Title: Sus scrofa Selenoprotein S (SELENOS)

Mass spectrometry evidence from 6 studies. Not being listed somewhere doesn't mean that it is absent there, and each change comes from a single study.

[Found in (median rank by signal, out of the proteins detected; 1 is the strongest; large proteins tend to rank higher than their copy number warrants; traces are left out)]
pancreas — no. 2200 of 6500 (2 studies, 2100 to 2200)
jejunum — no. 2100 of 3500 (1 study)
liver — no. 2900 of 5600 (1 study)
distal colon — no. 2200 of 3200 (1 study)
endometrium — no. 3200 of 5100 (1 study)
pancreatic ductal organoids — no. 5600 of 8300 (1 study)